**Proteins recovered at the OOPS interphase from UV-cross-linked Escherichia coli [1-156 of 468]**

Escherichia coli K-12 DH5α was grown in M9 salts with 10% LB and UV-irradiated at 254 nm directly in the culture to covalently link proteins to the RNA they are touching. Lysates were extracted with acidic phenol (Trizol) and chloroform, a method called orthogonal organic phase separation (OOPS). Protein–RNA adducts collect at the interface between the aqueous and organic phases, and this interphase was recovered through repeated extractions and analysed without any nuclease treatment.

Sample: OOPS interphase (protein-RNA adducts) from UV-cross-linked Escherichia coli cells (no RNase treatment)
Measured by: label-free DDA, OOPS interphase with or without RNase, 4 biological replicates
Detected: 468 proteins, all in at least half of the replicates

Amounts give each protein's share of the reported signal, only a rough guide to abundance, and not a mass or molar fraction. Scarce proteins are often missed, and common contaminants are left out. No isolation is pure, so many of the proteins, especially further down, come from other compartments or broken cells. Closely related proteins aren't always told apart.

| rank | symbol | accession | protein name | abundance (%) | known location |
| --- | --- | --- | --- | --- | --- |
| 1 | rpsA | P0AG69 | Small ribosomal subunit protein bS1 | 15 |  |
| 2 | rplD | P60725 | Large ribosomal subunit protein uL4 | 12 |  |
| 3 | rpsG | P66607 | Small ribosomal subunit protein uS7 | 11 |  |
| 4 | rplB | P60424 | Large ribosomal subunit protein uL2 | 10 |  |
| 5 | rpsU | P68681 | Small ribosomal subunit protein bS21 | 2.4 |  |
| 6 | tufA | P0A6N3 | Elongation factor Tu | 2.2 | cytoplasm and cell inner membrane |
| 7 | cspC | P0A9Y8 | Cold shock-like protein CspC | 1.7 | cytoplasm |
| 8 | ybeZ | P0A9K5 | PhoH-like protein | 1.2 | cytoplasm |
| 9 | rpoB | P0A8V4 | DNA-directed RNA polymerase subunit beta | 1.2 |  |
| 10 | rpoC | P0A8T8 | DNA-directed RNA polymerase subunit beta' | 1.1 |  |
| 11 | pnp | Q8X9M3 | Polyribonucleotide nucleotidyltransferase | 1.1 | cytoplasm |
| 12 | rpsC | P0A7V5 | Small ribosomal subunit protein uS3 | 0.97 |  |
| 13 | fusA | P0A6N0 | Elongation factor G | 0.87 | cytoplasm |
| 14 | rplI | P0A7R3 | Large ribosomal subunit protein bL9 | 0.82 |  |
| 15 | rpsR | P0A7T9 | Small ribosomal subunit protein bS18 | 0.75 |  |
| 16 | hfq | P0A6X5 | RNA-binding protein Hfq | 0.62 |  |
| 17 | rplN | P0ADY5 | Large ribosomal subunit protein uL14 | 0.6 |  |
| 18 | gapA | P0A9B4 | Glyceraldehyde-3-phosphate dehydrogenase A | 0.51 | cytoplasm |
| 19 | metE | Q8X8L5 | 5-methyltetrahydropteroyltriglutamate--homocysteine methyltransferase | 0.51 |  |
| 20 | rmf | P0AFW3 | Ribosome modulation factor | 0.51 | cytoplasm |
| 21 | ompA | P0A911 | Outer membrane protein A | 0.47 | cell outer membrane |
| 22 | adhE | P0A9Q8 | Bifunctional aldehyde-alcohol dehydrogenase AdhE | 0.46 |  |
| 23 | ftsK | Q8X5H9 | DNA translocase FtsK | 0.46 | cell inner membrane |
| 24 | infB | P0A706 | Translation initiation factor IF-2 | 0.45 | cytoplasm |
| 25 | rpsD | P0A7W0 | Small ribosomal subunit protein uS4 | 0.45 |  |
| 26 | der | P0A6P6 | GTPase Der | 0.43 |  |
| 27 | rplK | P0A7J9 | Large ribosomal subunit protein uL11 | 0.42 |  |
| 28 | rplW | P0ADZ2 | Large ribosomal subunit protein uL23 | 0.41 |  |
| 29 | cspE | P0A974 | Cold shock-like protein CspE | 0.35 | cytoplasm |
| 30 | glyA | Q8XA55 | Serine hydroxymethyltransferase | 0.33 | cytoplasm |
| 31 | rpmC | P0A7M8 | Large ribosomal subunit protein uL29 | 0.32 |  |
| 32 | deaD | Q8XA87 | ATP-dependent RNA helicase DeaD | 0.32 | cytoplasm |
| 33 | ygiM | P0ADU0 | Uncharacterized protein YgiM | 0.3 | membrane |
| 34 | dnaK | P0A6Z0 | Chaperone protein DnaK | 0.29 |  |
| 35 | rpsM | P0A7T1 | Small ribosomal subunit protein uS13 | 0.29 |  |
| 36 | rpsE | P0A7W3 | Small ribosomal subunit protein uS5 | 0.28 |  |
| 37 | ileS | Q8XA49 | Isoleucine--tRNA ligase | 0.28 | cytoplasm |
| 38 | rpsK | P0A7S1 | Small ribosomal subunit protein uS11 | 0.26 |  |
| 39 | rplT | P0A7L5 | Large ribosomal subunit protein bL20 | 0.25 |  |
| 40 | rplV | P61177 | Large ribosomal subunit protein uL22 | 0.25 |  |
| 41 | tig | P0A851 | Trigger factor | 0.23 | cytoplasm |
| 42 | lepA | P60787 | Elongation factor 4 | 0.23 | cell inner membrane |
| 43 | rplC | P60440 | Large ribosomal subunit protein uL3 | 0.22 |  |
| 44 | rplF | P0AG57 | Large ribosomal subunit protein uL6 | 0.21 |  |
| 45 | kduI | Q8X6I8 | 4-deoxy-L-threo-5-hexosulose-uronate ketol-isomerase | 0.2 |  |
| 46 | aceE | P0AFG9 | Pyruvate dehydrogenase E1 component | 0.2 |  |
| 47 | groEL | P0A6F7 | Chaperonin GroEL | 0.2 | cytoplasm |
| 48 | purH | Q8X611 | Bifunctional purine biosynthesis protein PurH | 0.19 |  |
| 49 | ahpC | P0AE10 | Alkyl hydroperoxide reductase C | 0.18 | cytoplasm |
| 50 | trmA | Q8X723 | tRNA/tmRNA (uracil-C(5))-methyltransferase | 0.17 |  |
| 51 | rpsB | P0A7V2 | Small ribosomal subunit protein uS2 | 0.17 |  |
| 52 | alaS | Q8X3W8 | Alanine--tRNA ligase | 0.16 | cytoplasm |
| 53 | lysS | Q8XD57 | Lysine--tRNA ligase | 0.16 | cytoplasm |
| 54 | cspA | P0A9Y1 | Cold shock protein CspA | 0.16 | cytoplasm |
| 55 | dps | P0ABT3 | DNA protection during starvation protein | 0.15 | cytoplasm and nucleoid |
| 56 | pheT | Q8XE32 | Phenylalanine--tRNA ligase beta subunit | 0.14 | cytoplasm |
| 57 | rplR | P0C020 | Large ribosomal subunit protein uL18 | 0.14 |  |
| 58 | rpsH | P0A7W9 | Small ribosomal subunit protein uS8 | 0.14 |  |
| 59 | purA | P0A7D6 | Adenylosuccinate synthetase | 0.14 | cytoplasm |
| 60 | pykF | P0AD62 | Pyruvate kinase I | 0.12 |  |
| 61 | ompC | Q8XE41 | Outer membrane porin C | 0.12 | cell outer membrane |
| 62 | tsf | P0A6P3 | Elongation factor Ts | 0.12 | cytoplasm |
| 63 | clpB | P63285 | Chaperone protein ClpB | 0.12 | cytoplasm |
| 64 | uvrB | P0A8F9 | UvrABC system protein B | 0.12 | cytoplasm |
| 65 | glnS | Q8X9H8 | Glutamine--tRNA ligase | 0.12 | cytoplasm |
| 66 | purL | Q8XA46 | Phosphoribosylformylglycinamidine synthase | 0.12 | cytoplasm |
| 67 | metG | Q8X7E7 | Methionine--tRNA ligase | 0.11 | cytoplasm |
| 68 | thiI | Q8XE74 | tRNA sulfurtransferase | 0.11 | cytoplasm |
| 69 | leuS | Q8XBN8 | Leucine--tRNA ligase | 0.11 | cytoplasm |
| 70 | rpsI | P0A7X5 | Small ribosomal subunit protein uS9 | 0.11 |  |
| 71 | pgk | Q8XD03 | Phosphoglycerate kinase | 0.11 | cytoplasm |
| 72 | yfiF | P0AGJ6 | Uncharacterized tRNA/rRNA methyltransferase YfiF | 0.11 |  |
| 73 | bipA | P0A3B3 | Large ribosomal subunit assembly factor BipA | 0.1 | cytoplasm |
| 74 | rplO | P66072 | Large ribosomal subunit protein uL15 | 0.1 |  |
| 75 | ppc | Q8X743 | Phosphoenolpyruvate carboxylase | 0.1 |  |
| 76 | eno | P0A6Q1 | Enolase | 0.1 | cytoplasm and secreted |
| 77 | rpsL | P0A7S5 | Small ribosomal subunit protein uS12 | 0.099 |  |
| 78 | infC | P0A709 | Translation initiation factor IF-3 | 0.099 | cytoplasm |
| 79 | rplQ | P0AG46 | Large ribosomal subunit protein bL17 | 0.098 |  |
| 80 | yceD | P0AB30 | Large ribosomal RNA subunit accumulation protein YceD | 0.097 |  |
| 81 | smpB | P0A834 | SsrA-binding protein | 0.095 | cytoplasm |
| 82 | rpsF | P0A4D1 | Small ribosomal subunit protein bS6 | 0.095 |  |
| 83 | nusG | P0AFG1 | Transcription termination/antitermination protein NusG | 0.095 |  |
| 84 | carB | P63737 | Carbamoyl phosphate synthase large chain | 0.094 |  |
| 85 | rplE | P62401 | Large ribosomal subunit protein uL5 | 0.091 |  |
| 86 | rho | P0AG32 | Transcription termination factor Rho | 0.09 |  |
| 87 | proQ | Q8XCM4 | RNA chaperone ProQ | 0.089 | cytoplasm |
| 88 | valS | Q8XCB3 | Valine--tRNA ligase | 0.089 | cytoplasm |
| 89 | rluB | Q8X4Q8 | Ribosomal large subunit pseudouridine synthase B | 0.088 |  |
| 90 | rplA | P0A7L2 | Large ribosomal subunit protein uL1 | 0.087 |  |
| 91 | dusC | Q8XEC6 | tRNA-dihydrouridine(16) synthase | 0.085 |  |
| 92 | acpP | P0A6B0 | Acyl carrier protein | 0.08 | cytoplasm |
| 93 | glyS | P67031 | Glycine--tRNA ligase beta subunit | 0.08 | cytoplasm |
| 94 | uvrA | Q8X5U9 | UvrABC system protein A | 0.079 | cytoplasm |
| 95 | dusA | Q8X5V6 | tRNA-dihydrouridine(20/20a) synthase | 0.077 |  |
| 96 | rbfA | P0A7G4 | Ribosome-binding factor A | 0.077 | cytoplasm |
| 97 | obg | Q8X9K7 | GTPase Obg | 0.075 | cytoplasm |
| 98 | atpA | P0ABB2 | ATP synthase subunit alpha | 0.073 | cell inner membrane |
| 99 | asnS | P58694 | Asparagine--tRNA ligase | 0.071 | cytoplasm |
| 100 | rplP | P0ADY9 | Large ribosomal subunit protein uL16 | 0.07 |  |
| 101 | rpsS | P0A7U5 | Small ribosomal subunit protein uS19 | 0.07 |  |
| 102 | gadB | P69911 | Glutamate decarboxylase beta | 0.069 |  |
| 103 | rpmB | P0A7M4 | Large ribosomal subunit protein bL28 | 0.069 |  |
| 104 | feoB | Q8XED4 | Fe(2+) transporter FeoB | 0.069 | cell inner membrane |
| 105 | rnb | Q8X7D6 | Exoribonuclease 2 | 0.067 | cytoplasm |
| 106 | ssb | P0AGE2 | Single-stranded DNA-binding protein | 0.066 |  |
| 107 | rplM | P0AA12 | Large ribosomal subunit protein uL13 | 0.063 |  |
| 108 | mnmA | Q8X735 | tRNA-specific 2-thiouridylase MnmA | 0.062 | cytoplasm |
| 109 | cysK | P0ABK6 | Cysteine synthase A | 0.06 |  |
| 110 | tyrS | P0AGK0 | Tyrosine--tRNA ligase | 0.059 | cytoplasm |
| 111 | rplU | P0AG49 | Large ribosomal subunit protein bL21 | 0.059 |  |
| 112 | nusA | P0AFF8 | Transcription termination/antitermination protein NusA | 0.054 | cytoplasm |
| 113 | rng | P0A9J2 | Ribonuclease G | 0.054 | cytoplasm |
| 114 | ftsH | Q8X9L0 | ATP-dependent zinc metalloprotease FtsH | 0.054 | cell inner membrane |
| 115 | dapD | Q8X8Y7 | 2,3,4,5-tetrahydropyridine-2,6-dicarboxylate N-succinyltransferase | 0.053 | cytoplasm |
| 116 | ompX | P0A919 | Outer membrane protein X | 0.052 | cell outer membrane |
| 117 | rlmN | Q8XAA4 | Dual-specificity RNA methyltransferase RlmN | 0.052 | cytoplasm |
| 118 | serA | P0A9T2 | D-3-phosphoglycerate dehydrogenase | 0.051 |  |
| 119 | rpoA | P0A7Z6 | DNA-directed RNA polymerase subunit alpha | 0.051 |  |
| 120 | dusB | P0ABT7 | tRNA-dihydrouridine synthase B | 0.051 |  |
| 121 | entB | P0ADI5 | Enterobactin synthase component B | 0.051 | cytoplasm |
| 122 | hisS | P60908 | Histidine--tRNA ligase | 0.05 | cytoplasm |
| 123 | tgt | P0A849 | Queuine tRNA-ribosyltransferase | 0.05 |  |
| 124 | entF | Q8XBV9 | Enterobactin synthase component F | 0.049 | cytoplasm |
| 125 | purT | Q8XCJ9 | Formate-dependent phosphoribosylglycinamide formyltransferase | 0.048 |  |
| 126 | proS | Q8X8W2 | Proline--tRNA ligase | 0.048 | cytoplasm |
| 127 | aspS | Q8XCI7 | Aspartate--tRNA ligase | 0.047 | cytoplasm |
| 128 | truB | P60342 | tRNA pseudouridine synthase B | 0.046 |  |
| 129 | rpsN | P0AG61 | Small ribosomal subunit protein uS14 | 0.046 |  |
| 130 | gltX | Q8XBN2 | Glutamate--tRNA ligase | 0.045 | cytoplasm |
| 131 | rlmL | Q8XDB2 | Ribosomal RNA large subunit methyltransferase K/L | 0.044 | cytoplasm |
| 132 | pgi | P0A6T2 | Glucose-6-phosphate isomerase | 0.043 | cytoplasm |
| 133 | fbaA | P0AB72 | Fructose-bisphosphate aldolase class 2 | 0.043 |  |
| 134 | rpmA | P0A7M0 | Large ribosomal subunit protein bL27 | 0.042 |  |
| 135 | deoB | P0A6K8 | Phosphopentomutase | 0.042 | cytoplasm |
| 136 | rpsJ | P0A7R7 | Small ribosomal subunit protein uS10 | 0.042 |  |
| 137 | metK | P0A819 | S-adenosylmethionine synthase | 0.041 | cytoplasm |
| 138 | hslU | P0A6H6 | ATP-dependent protease ATPase subunit HslU | 0.04 | cytoplasm |
| 139 | iscS | P0A6B9 | Cysteine desulfurase IscS | 0.038 | cytoplasm |
| 140 | mnmG | Q8XAY0 | tRNA uridine 5-carboxymethylaminomethyl modification enzyme MnmG | 0.038 | cytoplasm |
| 141 | rpsT | P0A7U9 | Small ribosomal subunit protein bS20 | 0.038 |  |
| 142 | truD | Q8X7Y6 | tRNA pseudouridine synthase D | 0.037 |  |
| 143 | pcnB | P0ABF3 | Poly(A) polymerase I | 0.036 |  |
| 144 | argS | Q8XCH2 | Arginine--tRNA ligase | 0.035 | cytoplasm |
| 145 | fabI | P0AEK5 | Enoyl-[acyl-carrier-protein] reductase [NADH] FabI | 0.035 |  |
| 146 | yncE | Q8X9X2 | Uncharacterized protein YncE | 0.034 |  |
| 147 | glnA | P0A9C7 | Glutamine synthetase | 0.034 | cytoplasm |
| 148 | gpmA | P62709 | 2,3-bisphosphoglycerate-dependent phosphoglycerate mutase | 0.033 |  |
| 149 | prfB | P66024 | Peptide chain release factor 2 | 0.032 | cytoplasm |
| 150 | deoD | P0ABP9 | Purine nucleoside phosphorylase DeoD-type | 0.032 |  |
| 151 | pfkA | P0A797 | ATP-dependent 6-phosphofructokinase isozyme 1 | 0.031 | cytoplasm |
| 152 | proXp-y | P64484 | Multifunctional Ser/Thr-tRNA deacylase ProXp-y | 0.031 | cytoplasm |
| 153 | rsuA | P0AA45 | Ribosomal small subunit pseudouridine synthase A | 0.031 |  |
| 154 | rsmC | Q8X510 | Ribosomal RNA small subunit methyltransferase C | 0.031 | cytoplasm |
| 155 | mdtF | Q8X3J5 | Multidrug resistance protein MdtF | 0.03 | cell inner membrane |
| 156 | talA | P0A869 | Transaldolase A | 0.03 | cytoplasm |

Values are each protein's share of the total signal in the sample, not absolute amounts. Ribosomal proteins such as bS1, uL4, uS7 and uL2 rank highest, and elongation factors Tu and G, RNA polymerase β and β′, polynucleotide phosphorylase, Hfq and the cold-shock proteins CspC and CspE are also prominent. These are the RNA-associated proteins this enrichment is designed to capture. The outer-membrane protein OmpA is also recovered; membrane proteins can settle at the phase interface whether or not they are bound to RNA.